**Protein composition of cultured Trypanosoma cruzi marinkellei epimastigotes (1 to 383 of 1917)**

Trypanosoma cruzi marinkellei is a bat trypanosome closely related to T. cruzi and grouped with it in the subgenus Schizotrypanum. Epimastigotes, the insect-stage replicating form, were grown in liver infusion tryptose medium with fetal calf serum and harvested in exponential growth. Whole-cell proteins were analysed by label-free mass spectrometry and matched against T. cruzi, T. c. marinkellei and T. rangeli reference proteomes.

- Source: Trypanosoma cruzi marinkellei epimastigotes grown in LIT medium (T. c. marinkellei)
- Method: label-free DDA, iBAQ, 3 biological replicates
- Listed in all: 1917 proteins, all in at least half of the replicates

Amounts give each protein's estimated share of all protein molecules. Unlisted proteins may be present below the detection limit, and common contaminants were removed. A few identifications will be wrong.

Tubulin beta chain (Tc00.1047053506563.40): 9.4%; Tubulin alpha chain (Tc00.1047053411235.9): 8%; Histone H4 (TCDM_13771): 3.4%; Tyrosine aminotransferase (Tc00.1047053511461.20): 2.5%; Histone H2A (H2A): 2.4%; Histone H2B (Tc00.1047053511635.10): 1.9%; Histone H3 (TCDM_14033): 1.8%; Kinetoplastid membrane protein 11 (KMP-11): 1.7%; Peptidyl-prolyl cis-trans isomerase (CYP): 1.6%; Elongation factor 1-alpha (G5): 1.3%; Glucose-regulated protein 78, putative (MOQ_001461): 1.1%; Pyruvate, phosphate dikinase (ppdk2): 0.96%; Heat shock 70 kDa protein, mitochondrial, putative (MOQ_001997): 0.9%; Glutamate dehydrogenase (TCDM_10134): 0.81%; Chaperonin HSP60, mitochondrial (HSP60): 0.81%; Tyrosine aminotransferase (MOQ_001849): 0.81%; Cystathionine beta-synthase 1 (CBS5): 0.77%; Calpain-like cysteine peptidase, putative (Tc00.1047053506983.39): 0.75%; Glutamamyl carboxypeptidase, putative,metallo-peptidase, clan MH, family M18, putative (MOQ_008779): 0.74%; Nucleoside diphosphate kinase (Tc00.1047053508707.200): 0.66%; Heat shock protein 85, putative (Tc00.1047053509105.140): 0.65%; ATP synthase subunit beta (Tc00.1047053509233.180): 0.61%; D-isomer specific 2-hydroxyacid dehydrogenase-protein, putative (Tc00.1047053510099.120): 0.59%; Malate dehydrogenase (Tc00.1047053506195.110): 0.48%; Pyruvate, phosphate dikinase (MOQ_000480): 0.48%; Epsilon tubulin, putative (MOQ_008090): 0.48%; D-isomer specific 2-hydroxyacid dehydrogenase-protein, putative (MOQ_002605): 0.48%; Tryparedoxin peroxidase, putative (Tc00.1047053487507.10): 0.47%; Glycosomal malate dehydrogenase, putative (MOQ_004733): 0.47%; Actin (TCDM_05641): 0.47%.
Glutamamyl carboxypeptidase, putative (Tc00.1047053507689.40): 0.45%; Carboxypeptidase (K2N4H9): 0.44%; Calpain-like cysteine peptidase, putative (Tc00.1047053508675.29): 0.42%; Glutamate dehydrogenase (MOQ_002429): 0.41%; 40S ribosomal protein S24 (Tc00.1047053507681.150): 0.39%; Nucleoside phosphorylase, putative (MOQ_009819): 0.38%; Mitochondrial outer membrane protein porin (Tc00.1047053509141.40): 0.38%; Elongation factor 2, putative (Tc00.1047053510963.90): 0.37%; Calmodulin (CALA2): 0.37%; Phosphotransferase (Tc00.1047053510121.20): 0.37%; Glucose-regulated protein 78, putative (Tc00.1047053506585.40): 0.35%; Gim5A protein, putative (Tc00.1047053510669.20): 0.34%; 10 kDa heat shock protein, putative (Tc00.1047053508209.100): 0.34%; Large ribosomal subunit protein P2-B (Tc00.1047053505977.26): 0.34%; Eukaryotic translation initiation factor 5A (Tc00.1047053506925.120): 0.33%; Large ribosomal subunit protein P1 (Tc00.1047053510823.70): 0.32%; Adenosylhomocysteinase (MOQ_007824): 0.31%; Succinate--CoA ligase (Tc00.1047053507681.20): 0.3%; Histone H2B (H2B): 0.3%; Dynein light chain (TCDM_13942): 0.29%; Nascent polypeptide-associated complex subunit beta (TCDM_07607): 0.29%; 14-3-3 protein (TCF1): 0.28%; 60S ribosomal protein L5, putative (Tc00.1047053509671.80): 0.27%; DNA/RNA-binding protein Alba-like domain-containing protein (Tc00.1047053504001.10): 0.27%; DNA/RNA-binding protein Alba-like domain-containing protein (Tc00.1047053510877.30): 0.26%; U-rich RNA-binding protein UBP-2 (TCDM_14059): 0.26%; Aldo-keto reductase (MOQ_006978): 0.25%; Ribonucleoprotein p18, mitochondrial, putative (Tc00.1047053510821.60): 0.25%; 60S ribosomal protein L17, putative (Tc00.1047053506213.80): 0.24%; Putative 40S ribosomal protein S15 (Tcc2i18.5): 0.24%.
Ribosomal protein S20, putative (Tc00.1047053508475.10): 0.24%; 40S ribosomal protein S12 (Tc00.1047053508551.20): 0.24%; Succinate--CoA ligase (Tc00.1047053508479.340): 0.24%; 69 kDa paraflagellar rod protein, putative (Tc00.1047053511215.119): 0.24%; Succinate--CoA ligase (MOQ_005105): 0.24%; 14-3-3 protein (TCDM_07580): 0.23%; 40S ribosomal protein S14, putative (Tc00.1047053409117.20): 0.23%; 60S ribosomal protein L26, putative (Tc00.1047053510761.14): 0.23%; Ribosomal protein L36 (TCDM_14524): 0.23%; 60S ribosomal protein L2, putative (Tc00.1047053511181.100): 0.22%; Activated protein kinase C receptor homolog (TCDM_07871): 0.22%; Nucleoside phosphorylase, putative (Tc00.1047053509569.100): 0.22%; Tryparedoxin, putative (Tc00.1047053509997.30): 0.21%; Paraflagellar rod protein 3, putative (MOQ_003131): 0.21%; Ribosomal protein L24, putative (Tc00.1047053503611.20): 0.21%; Peptidase M20/M25/M40, putative (MOQ_008641): 0.21%; Flagellar calcium-binding protein (FCABP): 0.21%; Ubiquitin/ribosomal protein S27a (TCDM_06736): 0.21%; Ribosomal protein L21E (60S), putative (Tc00.1047053506405.149): 0.2%; 60S ribosomal protein L28, putative (Tc00.1047053510101.30): 0.2%; Ribosomal protein L37 (TCDM_14191): 0.2%; Amidinotransferase (MOQ_002529): 0.2%; 60S ribosomal protein L11, putative (Tc00.1047053508197.10): 0.19%; 40S ribosomal protein S26 (TCDM_14426): 0.19%; Histidine ammonia-lyase (Tc00.1047053506247.220): 0.19%; Enolase (TCDM_04067): 0.19%; GTP-binding nuclear protein (Tc00.1047053509455.80): 0.19%; Cystathione gamma lyase (TCDM_00169): 0.19%; 60S ribosomal protein L12, putative (Tc00.1047053511071.171): 0.19%; Glyceraldehyde-3-phosphate dehydrogenase (Tc00.1047053506943.50): 0.19%.
60S ribosomal protein L4, putative (Tc00.1047053504121.30): 0.19%; 40S ribosomal protein S27 (TCDM_14332): 0.18%; 40S ribosomal protein S5 (TCDM_14216): 0.18%; Thiol-dependent reductase 1, putative (MOQ_003573): 0.18%; Voltage-dependent anion-selective channel, putative (MOQ_010049): 0.18%; 60S ribosomal protein L32 (TCDM_14427): 0.17%; Prostaglandin F2alpha synthase (MOQ_004364): 0.17%; Dehydrogenase (Q2TJB4): 0.17%; ACB domain-containing protein (TCDM_14382): 0.17%; Polyadenylate-binding protein (TCDM_00069): 0.17%; 40S ribosomal protein S4 (Tc00.1047053509683.117): 0.17%; ADP,ATP carrier protein 1, mitochondrial, putative (Tc00.1047053506211.160): 0.17%; Ribosomal P protein type 1 (Tc00.1047053510309.40): 0.17%; Methyltransferase (Tc00.1047053505683.10): 0.16%; Large ribosomal subunit protein uL10 (Tc00.1047053508355.250): 0.16%; Histidine ammonia-lyase (MOQ_006123): 0.16%; 60S ribosomal protein L13 (TCDM_00273): 0.16%; ATP synthase, epsilon chain, putative (Tc00.1047053506945.240): 0.16%; Cytochrome c oxidase subunit V, putative (Tc00.1047053508503.20): 0.16%; Ribosomal protein L7a-like protein (RpL7a): 0.15%; Malate dehydrogenase (TCDM_07857): 0.15%; 40S ribosomal protein S8 (Tc00.1047053511903.110): 0.15%; 60S ribosomal protein L18a (Tc00.1047053511001.120): 0.15%; 60S ribosomal protein L10, putative (Tc00.1047053510241.50): 0.15%; Ribosomal protein L3, putative (Tc00.1047053510879.110): 0.15%; Large ribosomal subunit protein uL14 (RPL23): 0.15%; ADP-ribosylation factor 1, putative (Tc00.1047053508415.40): 0.14%; 40S ribosomal protein S11, putative (Tc00.1047053507837.50): 0.14%; Large ribosomal subunit protein eL18 (RPL18): 0.14%; 60S ribosomal protein L7, putative (Tc00.1047053508207.110): 0.14%.
40S ribosomal protein S23, putative (Tc00.1047053504181.20): 0.14%; Ldp23-like protein G1 (Tc00.1047053506861.30): 0.14%; Ubiquinol-cytochrome C reductase, putative (Tc00.1047053504575.15): 0.14%; 60S ribosomal protein L27A/L29, putative (Tc00.1047053508461.500): 0.14%; Fructose-bisphosphate aldolase (Tc00.1047053510301.20): 0.13%; ATPase alpha subunit (TCDM_07023): 0.13%; Ribosomal protein L35A, putative (Tc00.1047053506559.470): 0.13%; Glycosomal phosphoenolpyruvate carboxykinase, putative (Tc00.1047053508441.20): 0.13%; Short chain 3-hydroxyacyl-coa dehydrogenase, putative (Tc00.1047053509717.90): 0.13%; NAC alpha (NACA): 0.13%; Ribosomal protein (Tc00.1047053511277.160): 0.13%; Protein TCP17 (TCP17): 0.13%; 60S ribosomal protein L12, putative (Tc00.1047053504037.30): 0.13%; Glucosamine-6-phosphate isomerase (Tc00.1047053511025.50): 0.13%; Aminopeptidase, putative (Tc00.1047053508799.240): 0.13%; 40S ribosomal protein S18, putative (Tc00.1047053506679.100): 0.12%; 60S ribosomal protein L23a, putative (Tc00.1047053509151.140): 0.12%; 40S ribosomal protein S33, putative (Tc00.1047053511237.60): 0.12%; Cruzipain (Tc00.1047053509429.320): 0.12%; Small ribosomal subunit protein eS1B (Tc00.1047053511001.9/Tc00.1047053503635.59): 0.12%; 40S ribosomal protein S17, putative (Tc00.1047053508827.79): 0.12%; DNA/RNA-binding protein Alba-like domain-containing protein (Tc00.1047053504001.20): 0.12%; I/6 autoantigen, putative (Tc00.1047053508323.100): 0.12%; Cystathionine beta-synthase,cysteine synthase,serine sulfhydrylase (MOQ_007256): 0.12%; Uracil phosphoribosyltransferase, putative (MOQ_002648): 0.12%; Cytochrome b5 (TCDM_13763): 0.11%; Probable eukaryotic initiation factor 4A (Tc00.1047053511585.190): 0.11%; Cytochrome c oxidase subunit IV (TCDM_05015): 0.11%; P25-alpha (Tc00.1047053504199.20): 0.11%; 60S ribosomal protein L30, putative (Tc00.1047053503453.30): 0.11%.
Uncharacterized protein (MOQ_000066): 0.11%; 60S ribosomal protein L13a, putative (MOQ_006487): 0.11%; 60S ribosomal protein L9, putative (Tc00.1047053506835.30): 0.11%; 40S ribosomal protein S6 (Tc00.1047053510769.49): 0.11%; Alcohol dehydrogenase 4 (C3747_18g163): 0.11%; Cytochrome c oxidase subunit 10, putative (Tc00.1047053510783.49): 0.1%; ADP-ribosylation factor 3, putative (Tc00.1047053504433.10): 0.1%; carboxypeptidase Taq (MOQ_005079): 0.1%; Amidinotransferase (Tc00.1047053508693.50): 0.1%; Uncharacterized protein (Tc00.1047053504153.280): 0.1%; Adenylate kinase, putative (MOQ_005152): 0.1%; Uncharacterized protein (Tc00.1047053508707.310): 0.1%; Alcohol dehydrogenase, putative (MOQ_004912): 0.1%; Seryl-tRNA synthetase, putative (Tc00.1047053506777.80): 0.1%; Phosphoglycerate kinase (Tc00.1047053511419.40): 0.1%; Ubiquitin-conjugating enzyme E2, putative (Tc00.1047053508303.4): 0.1%; Superoxide dismutase B (A0A0M3NU21): 0.1%; DJ-1/PfpI domain-containing protein (TCDM_01533): 0.1%; Ribose 5-phosphate isomerase (Tc00.1047053509199.24): 0.1%; Enolase (MOQ_003341): 0.1%; Tryparedoxin peroxidase, putative (Tc00.1047053509499.14): 0.098%; 60S ribosomal protein L6 (Tc00.1047053506577.54): 0.098%; 60S ribosomal protein L7a, putative (MOQ_007171): 0.097%; Urocanate hydratase, putative (Tc00.1047053504045.110): 0.097%; 60S ribosomal subunit protein L31 (TCDM_14322): 0.097%; Proteasome activator protein PA26, putative (Tc00.1047053511465.10): 0.095%; Leucine aminopeptidase (MOQ_000515): 0.094%; Transitional endoplasmic reticulum ATPase, putative (Tc00.1047053509733.170): 0.094%; ARMET C-terminal domain-containing protein (MOQ_006592): 0.093%; Alanine aminotransferase, putative (MOQ_005688): 0.093%.
Chloride channel protein, putative (MOQ_005083): 0.092%; Paraflagellar rod component (Tc00.1047053511733.90): 0.092%; Reiske iron-sulfur protein (TCDM_03402): 0.091%; Ribosomal protein S19, putative (Tc00.1047053510879.20): 0.091%; Elongation factor 1-gamma (Tc00.1047053510163.20): 0.091%; 1,2-Dihydroxy-3-keto-5-methylthiopentene dioxygenase, putative (MOQ_004136): 0.09%; Chaperonin containing t-complex protein, putative (MOQ_004172): 0.089%; 2-oxoisovalerate dehydrogenase beta subunit (TCDM_03948): 0.089%; Uncharacterized protein (Tc00.1047053507777.20): 0.086%; Ribosomal protein S6, putative (Tc00.1047053508277.120): 0.086%; 40S ribosomal protein S21 (TCDM_00667): 0.085%; Glucose-regulated protein 78, putative (MOQ_001012): 0.084%; Protein disulfide isomerase, putative (MOQ_001066): 0.083%; Uncharacterized protein (Tc00.1047053507159.30): 0.082%; 40S ribosomal protein S10, putative (Tc00.1047053506679.140): 0.082%; Poly-zinc finger protein 1 (PZFP1): 0.081%; Proteasome subunit alpha type (TCDM_04244): 0.081%; C2 domain-containing protein (Tc00.1047053508265.100): 0.08%; S-adenosylmethionine synthase (TCDM_02068): 0.08%; Glutamamyl carboxypeptidase, putative (Tc00.1047053510837.20): 0.08%; NADH-cytochrome b5 reductase (MOQ_002803): 0.079%; ATP-dependent DEAD/H RNA helicase, putative (MOQ_003828): 0.079%; Glycosomal phosphoenolpyruvate carboxykinase, putative (MOQ_009660): 0.078%; Glycosomal membrane protein, putative (MOQ_001417): 0.078%; Small GTP-binding protein Rab1, putative (Tc00.1047053503715.30): 0.078%; Pyruvate dehydrogenase E1 component subunit alpha (Tc00.1047053507831.70): 0.077%; Succinate--CoA ligase (MOQ_004612): 0.075%; Pyridoxal kinase, putative (MOQ_001890): 0.075%; Mitochondrial processing peptidase, beta subunit, putative (Tc00.1047053511181.50): 0.075%; ADP,ATP carrier protein 1 (TCDM_00508): 0.075%.
Hsc70-interacting protein, putative (Tc00.1047053508409.210): 0.074%; Heat shock protein DnaJ, putative (Tc00.1047053511627.110): 0.073%; Aldo-keto reductase (TCDM_00490): 0.072%; 60S ribosomal protein L13, putative (MOQ_008585): 0.072%; Calpain-like cysteine peptidase (MOQ_006055): 0.072%; Prostaglandin E synthase 2 (MOQ_008851): 0.071%; Putative Elongation factor Tu, mitochondrial (Tcc44h21-2.9): 0.071%; Co-chaperone GrpE, putative (MOQ_001851): 0.071%; T-complex protein 1, eta subunit, putative (Tc00.1047053508461.410): 0.071%; Uncharacterized protein (MOQ_007398): 0.07%; Cofilin/actin depolymerizing factor, putative (Tc00.1047053508411.10): 0.069%; Ubiquitin-conjugating enzyme e2 (TCDM_14074): 0.069%; Uncharacterized protein (TCDM_14246): 0.069%; Aspartate aminotransferase (TCDM_00869): 0.069%; Aconitate hydratase (Tc00.1047053511277.290): 0.068%; Centrin, putative (Tc00.1047053508323.60): 0.068%; 40S ribosomal protein S16, putative (Tc00.1047053503899.20): 0.068%; Histone H2A (Tc00.1047053511323.40): 0.067%; Heat shock protein 70 (TCDM_07862): 0.067%; Gim5A protein, putative,glycosomal membrane protein, putative (MOQ_004407): 0.067%; 25 kDa translation elongation factor 1-beta, putative (Tc00.1047053506201.39): 0.067%; Uncharacterized protein (Tc00.1047053511815.170): 0.067%; Ribosomal protein S29 (TCDM_13852): 0.066%; Mitochondrial processing peptidase, beta subunit, putative (MOQ_004028): 0.065%; Peptidase M20/M25/M40, putative (Tc00.1047053510257.80): 0.065%; 40S ribosomal protein SA (Tc00.1047053503719.20): 0.065%; Calpain-like cysteine peptidase, putative (Tc00.1047053506563.210): 0.065%; Ribosomal protein L27, putative (Tc00.1047053511545.20): 0.065%; Mitochondrial RNA-binding protein 2, putative,MRP2, putative,gBP25, putative (MOQ_005534): 0.064%; Malate dehydrogenase (Tc00.1047053510437.40): 0.064%.
Co-chaperone GrpE, putative (Tc00.1047053509045.20): 0.064%; IgE-dependent histamine-releasing factor, putative (Tc00.1047053510065.30): 0.063%; Cytoskeleton-associated protein CAP5.5 (MOQ_001729): 0.063%; c-Myc-binding protein (Tc00.1047053506883.69): 0.063%; Ubiquitin-conjugating enzyme-like protein (TCDM_14383): 0.063%; Paraflagellar rod component (TCDM_13970): 0.063%; Chaperonin, putative,T-complex protein 1, theta subunit, putative (MOQ_006107): 0.063%; OSM3-like kinesin, putative (MOQ_006235): 0.062%; Citrate synthase (Tc00.1047053511277.110): 0.062%; ATP synthase F1 subunit gamma protein, putative (MOQ_005336): 0.061%; SR RNA-binding protein (Tc00.1047053511621.50): 0.061%; Uncharacterized protein (Tc00.1047053506321.280): 0.061%; Dihydrolipoamide acetyltransferase (TCDM_04768): 0.061%; Calpain-like cysteine peptidase, putative (Tc00.1047053509003.30): 0.061%; P27 protein (Tc00.1047053508823.70): 0.06%; 60S ribosomal protein L44, putative (Tc00.1047053509583.4): 0.06%; 40S ribosomal protein S2, putative (Tc00.1047053503833.40): 0.06%; Superoxide dismutase (Tc00.1047053511019.90): 0.059%; Glutamamyl carboxypeptidase, putative,metallo-peptidase, clan MH, family M18, putative (MOQ_009260): 0.059%; Glutaredoxin domain-containing protein (TCDM_06702): 0.059%; RNA-binding protein (TCDM_03380): 0.059%; Bifunctional dihydrofolate reductase-thymidylate synthase (Tc00.1047053509153.90): 0.059%; Protein tyrosine phosphatase (TCDM_14028): 0.059%; 2-oxoisovalerate dehydrogenase beta subunit, mitochondrial, putative (MOQ_005059): 0.059%; Ribosomal protein L38 (TCDM_07391): 0.059%; Chaperonin TCP20, putative (Tc00.1047053509583.10): 0.058%; Ribosomal protein S25 (TCDM_14375): 0.058%; Thiol-dependent reductase 1, putative (Tc00.1047053503419.30): 0.057%; Vacuolar-type proton translocating pyrophosphatase 1, putative (Tc00.1047053511385.30): 0.057%; Thiol-dependent reductase 1 (A0A0M3NU10): 0.057%.
Calpain-like cysteine peptidase, putative (Tc00.1047053509001.40): 0.057%; Thioredoxin domain-containing protein (Tc00.1047053508173.160): 0.057%; Calpain-like cysteine peptidase (Tc00.1047053509243.30): 0.057%; Cytochrome c oxidase subunit IV, putative (MOQ_005683): 0.057%; Letm1 RBD domain-containing protein (TCDM_04206): 0.057%; I/6 autoantigen, putative (MOQ_000207): 0.056%; Uncharacterized protein (MOQ_006660): 0.056%; Delta-1-pyrroline-5-carboxylate dehydrogenase, putative (Tc00.1047053510943.50): 0.056%; Kinetoplast DNA-associated protein, putative (Tc00.1047053511529.80): 0.056%; Alanine aminotransferase, putative (Tc00.1047053510889.120): 0.055%; Uncharacterized protein (Tc00.1047053508461.550): 0.055%; Mitochondrial DNA polymerase beta (TCDM_04366): 0.055%; Glutathione peroxidase (A0A1S5Q854): 0.055%; Dihydrolipoyl dehydrogenase (MOQ_002745): 0.055%; RNA-binding protein (TCDM_05647): 0.055%; Phosphomannomutase-like protein, putative (MOQ_002495): 0.055%; Ribosomal protein S7, putative (Tc00.1047053506593.19): 0.055%; Peptidase t, putative (MOQ_007756): 0.055%; Oxidoreductase, putative (MOQ_003078): 0.054%; Uncharacterized protein (MOQ_009540): 0.054%; 40S ribosomal protein S15a, putative (Tc00.1047053506297.330): 0.054%; Proteasome subunit alpha type (Tc00.1047053503613.20): 0.054%; NADH-cytochrome b5 reductase (Tc00.1047053506821.210): 0.052%; Nitrilase, putative (MOQ_002376): 0.051%; 40S ribosomal protein S13 (TCDM_13834): 0.051%; Imidazolonepropionase, putative (Tc00.1047053508741.140): 0.05%; Uncharacterized protein (Tc00.1047053508899.54): 0.05%; Mitochondrial processing peptidase alpha subunit (MOQ_005605): 0.05%; Uncharacterized protein (MOQ_008754): 0.05%; 40S ribosomal protein S9, putative (Tc00.1047053508543.30): 0.049%.
Large ribosomal subunit protein P2-A (Tc00.1047053510643.140): 0.049%; Nucleolar RNA-binding protein, putative (Tc00.1047053510859.17): 0.049%; T-complex protein 1 subunit delta (Tc00.1047053509695.200): 0.049%; 3-oxo-5-alpha-steroid 4-dehydrogenase, putative (MOQ_005064): 0.049%; Prohibitin (TCDM_03718): 0.049%; Uncharacterized protein (TCDM_14224): 0.048%; Heat shock protein 20 (TCDM_14195): 0.048%; P25-alpha (Tc00.1047053506635.130): 0.048%; Flagellum targeting protein kharon1 (TCDM_03483): 0.048%; Small GTP-binding protein, putative (Tc00.1047053509539.50): 0.048%; Zinc finger protein (ZFP2a): 0.048%; I/6 autoantigen, putative (Tc00.1047053511825.80): 0.048%; Proteasome subunit alpha type (MOQ_007781): 0.048%; Hsc70-interacting protein, putative (MOQ_003023): 0.047%; Kinetoplast-associated protein (MOQ_002710): 0.047%; Metallocarboxypeptidase (mcar-2): 0.047%; Membrane-bound acid phosphatase, putative (MOQ_001451): 0.047%; T-complex protein 1 subunit gamma (TCDM_05217): 0.046%; Proteasome subunit beta (MOQ_002445): 0.046%; Dynein light chain roadblock (Tc00.1047053510761.73): 0.046%; RNA-binding protein, putative (Tc00.1047053511727.290): 0.046%; Dipeptidyl-peptidase (TCDM_06384): 0.046%; Kinetoplast-associated protein (TCDM_03472): 0.046%; La RNA binding protein, putative (MOQ_005585): 0.046%; Fructose-bisphosphate aldolase (MOQ_008571): 0.046%; Carboxypeptidase (A0A1B1R0Z3): 0.046%; Isocitrate dehydrogenase (Tc00.1047053506925.319): 0.045%; Glycerol-3-phosphate dehydrogenase (MOQ_000595): 0.045%; 60S ribosomal protein L19, putative (Tc00.1047053508175.309): 0.045%; Uncharacterized protein (Tc00.1047053511159.30): 0.045%.
Histone H2B (Tc00.1047053511153.64): 0.045%; Small nuclear ribonucleoprotein Sm-F, putative (Tc00.1047053507007.74): 0.044%; Ribosomal protein L15 (Tc00.1047053506945.290): 0.044%; Pyrroline-5-carboxylate reductase (MOQ_000045): 0.044%; Uncharacterized protein (MOQ_006122): 0.044%; RNA helicase (TCDM_04204): 0.044%; CS domain-containing protein (Tc00.1047053509551.70): 0.043%; Acetylornithine deacetylase-like, putative (MOQ_008326): 0.043%; 40S ribosomal protein S6 (MOQ_005518): 0.043%; Protein G4 (Tc00.1047053506925.14): 0.043%; Peptidyl-prolyl cis-trans isomerase (Tc00.1047053511237.110): 0.043%; 60S ribosomal protein L7 (TCDM_01378): 0.043%; Lipophosphoglycan biosynthetic protein, putative (Tc00.1047053506989.190): 0.043%; Uncharacterized protein (TCDM_14305): 0.042%; Small GTP-binding protein Rab11, putative (Tc00.1047053511407.60): 0.042%; Chaperonin containing T-complex protein, putative (Tc00.1047053511725.250): 0.042%; Proteasome endopeptidase complex (Tc00.1047053507775.50): 0.042%; Uncharacterized protein (Tc00.1047053506789.334): 0.042%; Mitochondrial RNA binding protein 1, putative (Tc00.1047053509831.36): 0.042%; Mitochondrial RNA binding complex 1 subunit (TCDM_03925): 0.042%; Uncharacterized protein (Tc00.1047053504427.64): 0.042%; Uncharacterized protein (Tc00.1047053408437.20): 0.042%; Delta-1-pyrroline-5-carboxylate synthase (TCDM_02659): 0.041%; Isocitrate dehydrogenase (MOQ_006369): 0.041%; Adenine phosphoribosyltransferase, putative (MOQ_001109): 0.041%; Regulatory subunit of protein kinase a-like protein, putative (MOQ_002548): 0.04%; RNA-binding protein, putative (MOQ_009688): 0.04%; Proteasome subunit alpha type (MOQ_004303): 0.04%; Serine/threonine protein kinase, putative (MOQ_003676): 0.04%; 2-oxoglutarate dehydrogenase, E2 component, dihydrolipoamide succinyltransferase, putative (Tc00.1047053506025.60): 0.04%.
Retrotransposon hot spot (RHS) protein (TCDM_11281): 0.04%; Acyl-CoA dehydrogenase (TCDM_06407): 0.04%; Mucin-associated surface protein (MASP) (Tc00.1047053504149.175): 0.04%; Peptidyl-prolyl cis-trans isomerase (Q6V7K7): 0.039%; Dihydrolipoyl dehydrogenase (Tc00.1047053507089.270): 0.039%; Phosphoribosylpyrophosphate synthetase, putative (Tc00.1047053510431.250): 0.039%; 60S ribosomal protein L35, putative (Tc00.1047053509979.90): 0.039%; Aminoacylase, putative (Tc00.1047053506975.40): 0.039%; Glycerate kinase (Tc00.1047053508741.170): 0.039%; Elongation factor 2 (Q6IWF6): 0.038%; Vacuolar ATP synthase subunit B, putative (Tc00.1047053506025.50): 0.038%; Uncharacterized protein (MOQ_004696): 0.037%; Heterogeneous nuclear ribonucleoprotein H/F, putative (Tc00.1047053504157.10): 0.037%; Plasma membrane ATPase (TCH3): 0.037%; Eukaryotic initiation factor 4a, putative (MOQ_002122): 0.037%; 3-hydroxy-3-methylglutaryl coenzyme A reductase (Tc00.1047053506831.40): 0.037%; Hslvu complex proteolytic subunit (TCDM_02252): 0.037%; Kinesin, putative (MOQ_006264): 0.037%; Ribokinase (Tc00.1047053506925.480): 0.037%; Cytoskeleton-associated protein CAP5.5 (TCDM_05540): 0.037%; Aminotransferase class IV (MOQ_000450): 0.037%; Electron-transfer-flavoprotein, alpha polypeptide, putative (Tc00.1047053511693.90): 0.037%; 3-ketoacyl-CoA thiolase, putative (Tc00.1047053510507.20): 0.037%.

Tubulins, histones and tyrosine aminotransferase are among the most abundant proteins. Several peptidases, including calpain-like cysteine peptidases and glutamamyl carboxypeptidases, also rank near the top alongside glycosomal energy-metabolism enzymes such as pyruvate, phosphate dikinase and glycosomal malate dehydrogenase.